Saccharopine dehydrogenase-like oxidoreductase (SCCPDH) in Bos taurus [Q3T067]

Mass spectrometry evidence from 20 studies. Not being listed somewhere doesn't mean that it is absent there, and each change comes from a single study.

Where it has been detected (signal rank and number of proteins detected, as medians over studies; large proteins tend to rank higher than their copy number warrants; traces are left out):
* sperm  #53 of 1700 (3 studies, 52 to 110)
* milk somatic cells  #360 of 1500 (1 study)
* liver  #280 of 720 (1 study)
* cumulus cells  #540 of 2100 (1 study)
* cerebral cortex  #560 of 1200 (1 study)
* kidney  #1300 of 5200 (1 study)
* anterior pituitary  #1300 of 3800 (1 study)
* 4-6 cell embryo  #910 of 1600 (1 study)
* embryo  #950 of 1700 (1 study)
* 8-12 cell embryo  #960 of 1600 (1 study)
* granulosa cells  #1600 of 4100 (1 study)
* MDBK cells (Bos taurus with Caprine alphaherpesvirus 1)  #1900 of 3100 (1 study)
* arcuate nucleus  #2200 of 4300 (1 study)
* MDBK cells  #1900 of 3100 (1 study)
* myoblasts  #2700 of 4800 (1 study)
* testis  #2800 of 4400 (1 study)

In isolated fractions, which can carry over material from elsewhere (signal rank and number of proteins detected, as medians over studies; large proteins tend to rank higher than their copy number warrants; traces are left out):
* heart, mitochondria  #570 of 3500 (1 study)
* rod outer segments, membranes  #540 of 2900 (1 study)

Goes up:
* corpus luteum of German Fleckvieh dairy cows | pregnancy month >7 vs month 1-2 | 1.7-fold (n=8)
* primary bovine myoblast lines derived from skeletal muscle and expanded in culture | conventional differentiation medium vs undifferentiated myoblasts in myoblast medium | 1.6-fold (n=2)

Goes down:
* corpus luteum of German Fleckvieh dairy cows | estrous cycle day 3-4 vs day 1-2 | 2-fold (n=8)

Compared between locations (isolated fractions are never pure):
* Bos taurus decellularized extracellular matrix | endometrium vs oviduct | 2.3-fold lower (n=10)